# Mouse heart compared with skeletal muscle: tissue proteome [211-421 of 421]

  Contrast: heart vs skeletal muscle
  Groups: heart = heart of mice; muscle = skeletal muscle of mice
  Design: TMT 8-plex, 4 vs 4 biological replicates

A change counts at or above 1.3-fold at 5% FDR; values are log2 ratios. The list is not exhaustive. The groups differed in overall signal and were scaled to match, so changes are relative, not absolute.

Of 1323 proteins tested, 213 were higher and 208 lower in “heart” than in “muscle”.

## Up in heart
{"gene name": "Myo1c", "protein": "Unconventional myosin-Ic", "log2 fold change": "+0.9"}
{"gene name": "Phb1", "protein": "Prohibitin 1", "log2 fold change": "+0.9"}
{"gene name": "Hnrnph1", "protein": "Heterogeneous nuclear ribonucleoprotein H", "log2 fold change": "+0.9"}
{"gene name": "Mdh2", "protein": "Malate dehydrogenase, mitochondrial", "log2 fold change": "+0.9"}
{"gene name": "Ndufb8", "protein": "NADH dehydrogenase [ubiquinone] 1 beta subcomplex subunit 8, mitochondrial", "log2 fold change": "+0.8"}
{"gene name": "Slirp", "protein": "SRA stem-loop-interacting RNA-binding protein, mitochondrial", "log2 fold change": "+0.8"}
{"gene name": "Uqcr10", "protein": "Cytochrome b-c1 complex subunit 9", "log2 fold change": "+0.8"}
{"gene name": "Dlat", "protein": "Dihydrolipoyllysine-residue acetyltransferase component of pyruvate dehydrogenase complex, mitochondrial", "log2 fold change": "+0.8"}
{"gene name": "Ranbp1", "protein": "Ran-specific GTPase-activating protein", "log2 fold change": "+0.8"}
{"gene name": "Cdh16", "protein": "Cadherin-16", "log2 fold change": "+0.8"}
{"gene name": "Cs", "protein": "Citrate synthase, mitochondrial", "log2 fold change": "+0.8"}
{"gene name": "Vamp2", "protein": "Vesicle-associated membrane protein 2", "log2 fold change": "+0.8"}
{"gene name": "Cyb5r3", "protein": "NADH-cytochrome b5 reductase 3", "log2 fold change": "+0.8"}
{"gene name": "Ndufv1", "protein": "NADH dehydrogenase [ubiquinone] flavoprotein 1, mitochondrial", "log2 fold change": "+0.8"}
{"gene name": "Rars2", "protein": "Probable arginine--tRNA ligase, mitochondrial", "log2 fold change": "+0.8"}
{"gene name": "Apool", "protein": "MICOS complex subunit Mic27", "log2 fold change": "+0.8"}
{"gene name": "Etfb", "protein": "Electron transfer flavoprotein subunit beta", "log2 fold change": "+0.8"}
{"gene name": "Aco2", "protein": "Aconitate hydratase, mitochondrial", "log2 fold change": "+0.8"}
{"gene name": "Ndufc2", "protein": "NADH dehydrogenase [ubiquinone] 1 subunit C2", "log2 fold change": "+0.8"}
{"gene name": "Apoa1", "protein": "Apolipoprotein A-I", "log2 fold change": "+0.8"}
{"gene name": "Ppif", "protein": "Peptidyl-prolyl cis-trans isomerase F, mitochondrial", "log2 fold change": "+0.8"}
{"gene name": "Hint2", "protein": "Adenosine 5'-monophosphoramidase HINT2", "log2 fold change": "+0.8"}
{"gene name": "Aifm1", "protein": "Apoptosis-inducing factor 1, mitochondrial", "log2 fold change": "+0.8"}
{"gene name": "Ech1", "protein": "Delta(3,5)-Delta(2,4)-dienoyl-CoA isomerase, mitochondrial", "log2 fold change": "+0.8"}
{"gene name": "Gpx3", "protein": "Glutathione peroxidase 3", "log2 fold change": "+0.8"}
{"gene name": "Hspa9", "protein": "Stress-70 protein, mitochondrial", "log2 fold change": "+0.8"}
{"gene name": "Ndufa4", "protein": "Cytochrome c oxidase subunit NDUFA4", "log2 fold change": "+0.7"}
{"gene name": "Snx3", "protein": "Sorting nexin-3", "log2 fold change": "+0.7"}
{"gene name": "Fgg", "protein": "Fibrinogen gamma chain", "log2 fold change": "+0.7"}
{"gene name": "Uggt1", "protein": "UDP-glucose:glycoprotein glucosyltransferase 1", "log2 fold change": "+0.7"}
{"gene name": "Hpx", "protein": "Hemopexin", "log2 fold change": "+0.7"}
{"gene name": "Ndufv2", "protein": "NADH dehydrogenase [ubiquinone] flavoprotein 2, mitochondrial", "log2 fold change": "+0.7"}
{"gene name": "Uqcrh", "protein": "Cytochrome b-c1 complex subunit 6, mitochondrial", "log2 fold change": "+0.7"}
{"gene name": "Phb2", "protein": "Prohibitin-2", "log2 fold change": "+0.7"}
{"gene name": "Tubb5", "protein": "Tubulin beta-5 chain", "log2 fold change": "+0.7"}
{"gene name": "Septin2", "protein": "Septin-2", "log2 fold change": "+0.7"}
{"gene name": "Echs1", "protein": "Enoyl-CoA hydratase, mitochondrial", "log2 fold change": "+0.7"}
{"gene name": "Acsl1", "protein": "Long-chain-fatty-acid--CoA ligase 1", "log2 fold change": "+0.7"}
{"gene name": "Sucla2", "protein": "Succinate--CoA ligase [ADP-forming] subunit beta, mitochondrial", "log2 fold change": "+0.7"}
{"gene name": "Ca2", "protein": "Carbonic anhydrase 2", "log2 fold change": "+0.7"}
{"gene name": "Fh", "protein": "Fumarate hydratase, mitochondrial", "log2 fold change": "+0.7"}
{"gene name": "Ndufs8", "protein": "NADH dehydrogenase [ubiquinone] iron-sulfur protein 8, mitochondrial", "log2 fold change": "+0.7"}
{"gene name": "Cox7c", "protein": "Cytochrome c oxidase subunit 7C, mitochondrial", "log2 fold change": "+0.7"}
{"gene name": "Pecr", "protein": "Peroxisomal trans-2-enoyl-CoA reductase", "log2 fold change": "+0.7"}
{"gene name": "Serpina1e", "protein": "Alpha-1-antitrypsin 1-5", "log2 fold change": "+0.7"}
{"gene name": "Sdha", "protein": "Succinate dehydrogenase [ubiquinone] flavoprotein subunit, mitochondrial", "log2 fold change": "+0.7"}
{"gene name": "Fkbp2", "protein": "Peptidyl-prolyl cis-trans isomerase FKBP2", "log2 fold change": "+0.7"}
{"gene name": "Cycs", "protein": "Cytochrome c, somatic", "log2 fold change": "+0.7"}
{"gene name": "Aldh8a1", "protein": "2-aminomuconic semialdehyde dehydrogenase", "log2 fold change": "+0.7"}
{"gene name": "Suclg1", "protein": "Succinate--CoA ligase [ADP/GDP-forming] subunit alpha, mitochondrial", "log2 fold change": "+0.7"}
{"gene name": "Vapa", "protein": "Vesicle-associated membrane protein-associated protein A", "log2 fold change": "+0.7"}
{"gene name": "Ndufa9", "protein": "NADH dehydrogenase [ubiquinone] 1 alpha subcomplex subunit 9, mitochondrial", "log2 fold change": "+0.7"}
{"gene name": "Pipox", "protein": "Peroxisomal sarcosine oxidase", "log2 fold change": "+0.6"}
{"gene name": "Ndufa11", "protein": "NADH dehydrogenase [ubiquinone] 1 alpha subcomplex subunit 11", "log2 fold change": "+0.6"}
{"gene name": "Slc4a4", "protein": "Electrogenic sodium bicarbonate cotransporter 1", "log2 fold change": "+0.6"}
{"gene name": "Lum", "protein": "Lumican", "log2 fold change": "+0.6"}
{"gene name": "Eif1ax/Eif1a", "protein": "Eukaryotic translation initiation factor 1A, X-chromosomal", "log2 fold change": "+0.6"}
{"gene name": "Uqcrfs1", "protein": "Cytochrome b-c1 complex subunit Rieske, mitochondrial", "log2 fold change": "+0.6"}
{"gene name": "Ndufs4", "protein": "NADH dehydrogenase [ubiquinone] iron-sulfur protein 4, mitochondrial", "log2 fold change": "+0.6"}
{"gene name": "Hsd17b10", "protein": "3-hydroxyacyl-CoA dehydrogenase type-2", "log2 fold change": "+0.6"}
{"gene name": "Tagln3", "protein": "Transgelin-3", "log2 fold change": "+0.6"}
{"gene name": "Cyp3a11/Cyp3a41a", "protein": "Cytochrome P450 3A11", "log2 fold change": "+0.6"}
{"gene name": "Atp5f1e", "protein": "ATP synthase F(1) complex subunit epsilon, mitochondrial", "log2 fold change": "+0.6"}
{"gene name": "Slc25a3", "protein": "Solute carrier family 25 member 3", "log2 fold change": "+0.6"}
{"gene name": "Got1", "protein": "Aspartate aminotransferase, cytoplasmic", "log2 fold change": "+0.6"}
{"gene name": "Atp6v1b2", "protein": "V-type proton ATPase subunit B, brain isoform", "log2 fold change": "+0.6"}
{"gene name": "Mapre1", "protein": "Microtubule-associated protein RP/EB family member 1", "log2 fold change": "+0.6"}
{"gene name": "Pygb", "protein": "Glycogen phosphorylase, brain form", "log2 fold change": "+0.6"}
{"gene name": "Psmc5", "protein": "26S proteasome regulatory subunit 8", "log2 fold change": "+0.6"}
{"gene name": "Prdx5", "protein": "Peroxiredoxin-5, mitochondrial", "log2 fold change": "+0.6"}
{"gene name": "Hnrnpa1", "protein": "Heterogeneous nuclear ribonucleoprotein A1", "log2 fold change": "+0.6"}
{"gene name": "Tufm", "protein": "Elongation factor Tu, mitochondrial", "log2 fold change": "+0.6"}
{"gene name": "Pafah1b1", "protein": "Platelet-activating factor acetylhydrolase IB subunit beta", "log2 fold change": "+0.6"}
{"gene name": "Bdh1", "protein": "D-beta-hydroxybutyrate dehydrogenase, mitochondrial", "log2 fold change": "+0.6"}
{"gene name": "Bcat2", "protein": "Branched-chain-amino-acid aminotransferase, mitochondrial", "log2 fold change": "+0.6"}
{"gene name": "Lyz2", "protein": "Lysozyme C-2", "log2 fold change": "+0.6"}
{"gene name": "Map2k1/Map2k2", "protein": "Dual specificity mitogen-activated protein kinase kinase 1", "log2 fold change": "+0.6"}
{"gene name": "Ak2", "protein": "Adenylate kinase 2, mitochondrial", "log2 fold change": "+0.5"}
{"gene name": "Ndufb4", "protein": "NADH dehydrogenase [ubiquinone] 1 beta subcomplex subunit 4", "log2 fold change": "+0.5"}
{"gene name": "Apoo", "protein": "MICOS complex subunit Mic26", "log2 fold change": "+0.5"}
{"gene name": "Aldh3a2", "protein": "Aldehyde dehydrogenase family 3 member A2", "log2 fold change": "+0.5"}
{"gene name": "Txnl1", "protein": "Thioredoxin-like protein 1", "log2 fold change": "+0.5"}
{"gene name": "Idh3a", "protein": "Isocitrate dehydrogenase [NAD] subunit alpha, mitochondrial", "log2 fold change": "+0.5"}
{"gene name": "Nid1", "protein": "Nidogen-1", "log2 fold change": "+0.5"}
{"gene name": "Selenbp1", "protein": "Methanethiol oxidase", "log2 fold change": "+0.5"}
{"gene name": "S100a10", "protein": "Protein S100-A10", "log2 fold change": "+0.5"}
{"gene name": "Cox6a1", "protein": "Cytochrome c oxidase subunit 6A1, mitochondrial", "log2 fold change": "+0.5"}
{"gene name": "Pura", "protein": "Transcriptional activator protein Pur-alpha", "log2 fold change": "+0.5"}
{"gene name": "Acad10", "protein": "Acyl-CoA dehydrogenase family member 10", "log2 fold change": "+0.5"}
{"gene name": "Slc25a5", "protein": "ADP/ATP translocase 2", "log2 fold change": "+0.5"}
{"gene name": "Rab14", "protein": "Ras-related protein Rab-14", "log2 fold change": "+0.5"}
{"gene name": "Ckb", "protein": "Creatine kinase B-type", "log2 fold change": "+0.5"}
{"gene name": "Eci2/Eci3", "protein": "Enoyl-CoA delta isomerase 2", "log2 fold change": "+0.5"}
{"gene name": "Pdia4", "protein": "Protein disulfide-isomerase A4", "log2 fold change": "+0.5"}
{"gene name": "Idh3g", "protein": "Isocitrate dehydrogenase [NAD] subunit gamma 1, mitochondrial", "log2 fold change": "+0.5"}
{"gene name": "Pfn1", "protein": "Profilin-1", "log2 fold change": "+0.5"}
{"gene name": "H4c1", "protein": "Histone H4", "log2 fold change": "+0.5"}
{"gene name": "Sec22b", "protein": "Vesicle-trafficking protein SEC22b", "log2 fold change": "+0.5"}
{"gene name": "Camk2d", "protein": "Calcium/calmodulin-dependent protein kinase type II subunit delta", "log2 fold change": "+0.5"}
{"gene name": "Ephx2", "protein": "Bifunctional epoxide hydrolase 2", "log2 fold change": "+0.5"}
{"gene name": "Ctbp1", "protein": "C-terminal-binding protein 1", "log2 fold change": "+0.4"}
{"gene name": "Ces1c", "protein": "Carboxylesterase 1C", "log2 fold change": "+0.4"}
{"gene name": "Serpina1b", "protein": "Alpha-1-antitrypsin 1-2", "log2 fold change": "+0.4"}
{"gene name": "Rab3a", "protein": "Ras-related protein Rab-3A", "log2 fold change": "+0.4"}
{"gene name": "Mug1", "protein": "Murinoglobulin-1", "log2 fold change": "+0.4"}
{"gene name": "Hsp90aa1", "protein": "Heat shock protein HSP 90-alpha", "log2 fold change": "+0.4"}
{"gene name": "Aldh6a1", "protein": "Methylmalonate-semialdehyde/malonate-semialdehyde dehydrogenase [acylating], mitochondrial", "log2 fold change": "+0.4"}
{"gene name": "Aadat", "protein": "Kynurenine/alpha-aminoadipate aminotransferase, mitochondrial", "log2 fold change": "+0.4"}

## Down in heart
{"gene": "Rpl36a", "protein name": "Large ribosomal subunit protein eL42", "log2 fold change": -1.0}
{"gene": "Rpl37a", "protein name": "Large ribosomal subunit protein eL43", "log2 fold change": -1.0}
{"gene": "Slco1a1", "protein name": "Solute carrier organic anion transporter family member 1A1", "log2 fold change": -1.0}
{"gene": "Pgk1", "protein name": "Phosphoglycerate kinase 1", "log2 fold change": -1.0}
{"gene": "Tpt1", "protein name": "Translationally-controlled tumor protein", "log2 fold change": -0.9}
{"gene": "Rpl35", "protein name": "Large ribosomal subunit protein uL29", "log2 fold change": -0.9}
{"gene": "Ddb1", "protein name": "DNA damage-binding protein 1", "log2 fold change": -0.9}
{"gene": "Plec", "protein name": "Plectin", "log2 fold change": -0.9}
{"gene": "Psmd13", "protein name": "26S proteasome non-ATPase regulatory subunit 13", "log2 fold change": -0.9}
{"gene": "Gpi", "protein name": "Glucose-6-phosphate isomerase", "log2 fold change": -0.9}
{"gene": "Dctn1", "protein name": "Dynactin subunit 1", "log2 fold change": -0.9}
{"gene": "Hmgn2", "protein name": "Non-histone chromosomal protein HMG-17", "log2 fold change": -0.9}
{"gene": "Slc12a5", "protein name": "Solute carrier family 12 member 5", "log2 fold change": -0.9}
{"gene": "Pacsin1", "protein name": "Protein kinase C and casein kinase substrate in neurons protein 1", "log2 fold change": -0.9}
{"gene": "H6pd", "protein name": "GDH/6PGL endoplasmic bifunctional protein", "log2 fold change": -0.9}
{"gene": "Myom1", "protein name": "Myomesin-1", "log2 fold change": -0.9}
{"gene": "Park7", "protein name": "Parkinson disease protein 7 homolog", "log2 fold change": -0.9}
{"gene": "Adsl", "protein name": "Adenylosuccinate lyase", "log2 fold change": -0.9}
{"gene": "Ctsb", "protein name": "Cathepsin B", "log2 fold change": -0.9}
{"gene": "Prkaca", "protein name": "cAMP-dependent protein kinase catalytic subunit alpha", "log2 fold change": -0.8}
{"gene": "Evl", "protein name": "Ena/VASP-like protein", "log2 fold change": -0.8}
{"gene": "Sec61b", "protein name": "Protein transport protein Sec61 subunit beta", "log2 fold change": -0.8}
{"gene": "Thrap3", "protein name": "Thyroid hormone receptor-associated protein 3", "log2 fold change": -0.8}
{"gene": "Rpl7", "protein name": "Large ribosomal subunit protein uL30", "log2 fold change": -0.8}
{"gene": "Ddx3x/Ddx3y/D1Pas1", "protein name": "ATP-dependent RNA helicase DDX3X", "log2 fold change": -0.8}
{"gene": "Bsg", "protein name": "Basigin", "log2 fold change": -0.8}
{"gene": "Tceal5", "protein name": "Transcription elongation factor A protein-like 5", "log2 fold change": -0.8}
{"gene": "Nudc", "protein name": "Nuclear migration protein nudC", "log2 fold change": -0.8}
{"gene": "Pfn2", "protein name": "Profilin-2", "log2 fold change": -0.8}
{"gene": "H1-3", "protein name": "Histone H1.3", "log2 fold change": -0.8}
{"gene": "Abcd3", "protein name": "ATP-binding cassette sub-family D member 3", "log2 fold change": -0.8}
{"gene": "Atad3a", "protein name": "ATPase family AAA domain-containing protein 3A", "log2 fold change": -0.8}
{"gene": "Gnai1", "protein name": "Guanine nucleotide-binding protein G(i) subunit alpha-1", "log2 fold change": -0.8}
{"gene": "Pdlim5", "protein name": "PDZ and LIM domain protein 5", "log2 fold change": -0.8}
{"gene": "Ank2", "protein name": "Ankyrin-2", "log2 fold change": -0.8}
{"gene": "Rps23", "protein name": "Small ribosomal subunit protein uS12", "log2 fold change": -0.8}
{"gene": "Snta1", "protein name": "Alpha-1-syntrophin", "log2 fold change": -0.8}
{"gene": "Snrpd2", "protein name": "Small nuclear ribonucleoprotein Sm D2", "log2 fold change": -0.8}
{"gene": "Srl", "protein name": "Sarcalumenin", "log2 fold change": -0.7}
{"gene": "Hmgn5", "protein name": "High mobility group nucleosome-binding domain-containing protein 5", "log2 fold change": -0.7}
{"gene": "Macrod1", "protein name": "ADP-ribose glycohydrolase MACROD1", "log2 fold change": -0.7}
{"gene": "Rab6a/Rab6b", "protein name": "Ras-related protein Rab-6A", "log2 fold change": -0.7}
{"gene": "Gsr", "protein name": "Glutathione reductase, mitochondrial", "log2 fold change": -0.7}
{"gene": "Ywhaq", "protein name": "14-3-3 protein theta", "log2 fold change": -0.7}
{"gene": "Hibch", "protein name": "3-hydroxyisobutyryl-CoA hydrolase, mitochondrial", "log2 fold change": -0.7}
{"gene": "Fbn1", "protein name": "Fibrillin-1", "log2 fold change": -0.7}
{"gene": "Hpca/Hpcal1/Ncald", "protein name": "Neuron-specific calcium-binding protein hippocalcin", "log2 fold change": -0.7}
{"gene": "Myh14", "protein name": "Myosin-14", "log2 fold change": -0.7}
{"gene": "Arpc4", "protein name": "Actin-related protein 2/3 complex subunit 4", "log2 fold change": -0.7}
{"gene": "Eif4g1", "protein name": "Eukaryotic translation initiation factor 4 gamma 1", "log2 fold change": -0.7}
{"gene": "Map1a", "protein name": "Microtubule-associated protein 1A", "log2 fold change": -0.7}
{"gene": "Bhmt", "protein name": "Betaine--homocysteine S-methyltransferase 1", "log2 fold change": -0.7}
{"gene": "Sfn", "protein name": "14-3-3 protein sigma", "log2 fold change": -0.7}
{"gene": "Sfpq", "protein name": "Splicing factor, proline- and glutamine-rich", "log2 fold change": -0.7}
{"gene": "Cltb", "protein name": "Clathrin light chain B", "log2 fold change": -0.7}
{"gene": "Psme1", "protein name": "Proteasome activator complex subunit 1", "log2 fold change": -0.7}
{"gene": "Serbp1", "protein name": "SERPINE1 mRNA-binding protein 1", "log2 fold change": -0.7}
{"gene": "Rpl34", "protein name": "Large ribosomal subunit protein eL34", "log2 fold change": -0.7}
{"gene": "Gpd2", "protein name": "Glycerol-3-phosphate dehydrogenase, mitochondrial", "log2 fold change": -0.7}
{"gene": "Akr1c6", "protein name": "Estradiol 17 beta-dehydrogenase 5", "log2 fold change": -0.6}
{"gene": "Aqp4", "protein name": "Aquaporin-4", "log2 fold change": -0.6}
{"gene": "Hpd", "protein name": "4-hydroxyphenylpyruvate dioxygenase", "log2 fold change": -0.6}
{"gene": "Nefh", "protein name": "Neurofilament heavy polypeptide", "log2 fold change": -0.6}
{"gene": "Dcn", "protein name": "Decorin", "log2 fold change": -0.6}
{"gene": "Rpl10a", "protein name": "Large ribosomal subunit protein uL1", "log2 fold change": -0.6}
{"gene": "Calb1", "protein name": "Calbindin", "log2 fold change": -0.6}
{"gene": "Ppfia3", "protein name": "Liprin-alpha-3", "log2 fold change": -0.6}
{"gene": "Coro1a", "protein name": "Coronin-1A", "log2 fold change": -0.6}
{"gene": "Ldhd", "protein name": "Probable D-lactate dehydrogenase, mitochondrial", "log2 fold change": -0.6}
{"gene": "Srp68", "protein name": "Signal recognition particle subunit SRP68", "log2 fold change": -0.6}
{"gene": "Ptms", "protein name": "Parathymosin", "log2 fold change": -0.6}
{"gene": "Purb", "protein name": "Transcriptional regulator protein Pur-beta", "log2 fold change": -0.6}
{"gene": "Ndufb11", "protein name": "NADH dehydrogenase [ubiquinone] 1 beta subcomplex subunit 11, mitochondrial", "log2 fold change": -0.6}
{"gene": "Chdh", "protein name": "Choline dehydrogenase, mitochondrial", "log2 fold change": -0.6}
{"gene": "Slc25a10", "protein name": "Mitochondrial dicarboxylate carrier", "log2 fold change": -0.6}
{"gene": "Csrp1", "protein name": "Cysteine and glycine-rich protein 1", "log2 fold change": -0.6}
{"gene": "Rida", "protein name": "2-iminobutanoate/2-iminopropanoate deaminase", "log2 fold change": -0.6}
{"gene": "Cndp2", "protein name": "Cytosolic non-specific dipeptidase", "log2 fold change": -0.6}
{"gene": "Bsn", "protein name": "Protein bassoon", "log2 fold change": -0.6}
{"gene": "C1qbp", "protein name": "Complement component 1 Q subcomponent-binding protein, mitochondrial", "log2 fold change": -0.6}
{"gene": "Dnaja1", "protein name": "DnaJ homolog subfamily A member 1", "log2 fold change": -0.6}
{"gene": "Canx", "protein name": "Calnexin", "log2 fold change": -0.6}
{"gene": "Rpl4", "protein name": "Large ribosomal subunit protein uL4", "log2 fold change": -0.6}
{"gene": "Arf3/Arf1/Arf2", "protein name": "ADP-ribosylation factor 3", "log2 fold change": -0.5}
{"gene": "Ddost", "protein name": "Dolichyl-diphosphooligosaccharide--protein glycosyltransferase 48 kDa subunit", "log2 fold change": -0.5}
{"gene": "Elavl1", "protein name": "ELAV-like protein 1", "log2 fold change": -0.5}
{"gene": "H3c2/H3c1", "protein name": "Histone H3.2", "log2 fold change": -0.5}
{"gene": "Ddt", "protein name": "D-dopachrome decarboxylase", "log2 fold change": -0.5}
{"gene": "Gap43", "protein name": "Neuromodulin", "log2 fold change": -0.5}
{"gene": "Rps9", "protein name": "Small ribosomal subunit protein uS4", "log2 fold change": -0.5}
{"gene": "Hspa12a", "protein name": "Heat shock 70 kDa protein 12A", "log2 fold change": -0.5}
{"gene": "Slc1a3", "protein name": "Excitatory amino acid transporter 1", "log2 fold change": -0.5}
{"gene": "Aldh7a1", "protein name": "Alpha-aminoadipic semialdehyde dehydrogenase", "log2 fold change": -0.5}
{"gene": "Eef1a2", "protein name": "Elongation factor 1-alpha 2", "log2 fold change": -0.5}
{"gene": "Psma5", "protein name": "Proteasome subunit alpha type-5", "log2 fold change": -0.5}
{"gene": "Prdx1", "protein name": "Peroxiredoxin-1", "log2 fold change": -0.5}
{"gene": "Stx1b", "protein name": "Syntaxin-1B", "log2 fold change": -0.5}
{"gene": "Ass1", "protein name": "Argininosuccinate synthase", "log2 fold change": -0.5}
{"gene": "Snca", "protein name": "Alpha-synuclein", "log2 fold change": -0.5}
{"gene": "Mup2", "protein name": "Major urinary protein 2", "log2 fold change": -0.5}
{"gene": "Ppp2r1a", "protein name": "Serine/threonine-protein phosphatase 2A 65 kDa regulatory subunit A alpha isoform", "log2 fold change": -0.4}
{"gene": "Nefl", "protein name": "Neurofilament light polypeptide", "log2 fold change": -0.4}
{"gene": "Scp2", "protein name": "Sterol carrier protein 2", "log2 fold change": -0.4}